Cofilin (COF1), Saccharomyces cerevisiae [Q03048]

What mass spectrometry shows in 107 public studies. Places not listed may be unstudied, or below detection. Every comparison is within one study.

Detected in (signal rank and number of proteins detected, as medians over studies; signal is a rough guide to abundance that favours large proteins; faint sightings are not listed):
• colonies; rank 150 of 2500 (1 study)
• cultured cells; rank 220 of 2800 (97 studies, middle half 120 to 360)
• meiotic cells; rank 420 of 2600 (1 study)
• yeast bread (Triticum aestivum with Saccharomyces cerevisiae); rank 680 of 1400 (1 study)

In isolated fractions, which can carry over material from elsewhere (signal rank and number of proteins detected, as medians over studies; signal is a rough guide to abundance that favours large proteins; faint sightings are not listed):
• cultured cells, nucleus; rank 28 of 3300 (1 study)
• cultured cells, cytosol; rank 170 of 2600 (1 study)
• cultured cells, soluble fraction; rank 160 of 2200 (4 studies, 76 to 310)
• cultured cells, monosome fraction F1; rank 150 of 1000 (1 study)
• cultured cells, polysome fraction F2 (disomes); rank 170 of 920 (1 study)
• cultured cells, polysome fraction F3; rank 160 of 840 (1 study)
• cultured cells, 1,000 g pellet; rank 390 of 3900 (1 study)
• cultured cells, 12,000 g pellet; rank 370 of 3600 (1 study)
• cultured cells, polysome fraction F4; rank 180 of 810 (1 study)
• cultured cells, 6,000 g pellet; rank 420 of 4000 (1 study)
• cultured cells, 24,000 g pellet; rank 420 of 3400 (1 study)
• cultured cells, 3,000 g pellet; rank 460 of 3900 (1 study)
• cultured cells, heavy polysome fraction F5; rank 190 of 680 (1 study)
• cultured cells, chromatin; rank 470 of 4000 (1 study)
• cultured cells, mitochondria; rank 480 of 2800 (3 studies, 380 to 960)
• cultured cells, insoluble fraction; rank 520 of 3000 (2 studies, 470 to 570)

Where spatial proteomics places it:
• actin-associated; yeast cells
• actin cytoskeleton; yeast cells

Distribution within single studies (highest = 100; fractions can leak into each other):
• fractions of cultured cells: whole 100, carbonate-washed membranes 19, crude membranes 18, ER membranes, Rtn1 immunoisolation 7
• fractions of cultured cells: cytosol 100, 1,000 g pellet 40, 3,000 g pellet 33, 6,000 g pellet 30, down to 78,000 g pellet 6

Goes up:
• soluble fraction of Saccharomyces cerevisiae cultures | 46 °C for 10 min vs 25 °C | 1.7-fold (n=3)
• BY4741 yeast cells | NatB catalytic subunit (naa20) knockout vs wild type, both in synthetic complete medium at 30 °C | 1.8-fold (n=4)
• chromatin fraction of alpha-factor G1-arrested Saccharomyces cerevisiae cells | Zeocin vs untreated, in wild-type cells | 1.3-fold (n=3)
• Saccharomyces cerevisiae cells | 42 °C for 60 min vs 25 °C, Hsf1-depleted Msn2/4-deleted cells | 1.5-fold (n=3)
• Saccharomyces cerevisiae cells | Hsf1 depletion with Msn2/Msn4 deletion vs wild type, at 42 °C for 60 min | 1.5-fold (n=3)
• whole cells of Saccharomyces cerevisiae strain BY4741 | oleate vs glucose as carbon source | 1.6-fold (n=4)

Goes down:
• sucrose gradient fractions of formaldehyde-crosslinked cytoplasmic extracts from Saccharomyces cerevisiae BY4741 cells | 0.45 mM H2O2 (15 min) vs untreated, monosome fraction | 2-fold (n=4)
• Saccharomyces cerevisiae BY4741 cells grown in YPD | 41°C for 4 h vs 25°C, in wild-type | 2-fold (n=3)

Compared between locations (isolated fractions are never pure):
• Saccharomyces cerevisiae cells expressing Elo3 bait grown in SCD complete medium | Elo3-isolated ER membranes vs whole cell lysate | 6-fold lower (n=3)
• Saccharomyces cerevisiae cells expressing Rtn1 bait grown in SCD complete medium | Rtn1-isolated ER membranes vs whole cell lysate | 5.6-fold lower (n=3)

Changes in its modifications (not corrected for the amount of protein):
• S2 phosphorylation (Q03048): Saccharomyces cerevisiae cells grown in synthetic dextrose complete medium | rapamycin for 1 h vs untreated, in npr1 deletion cells | 1.8-fold lower (n=3)
• S2 phosphorylation (Q03048): Saccharomyces cerevisiae wild-type cells grown in synthetic dextrose complete medium | nitrogen starvation vs exponential growth, wild type | 1.5-fold lower (n=6)
• S4 phosphorylation (Q03048): Saccharomyces cerevisiae BY4741 cells | starvation vs exponential growth | 22-fold higher (n=2)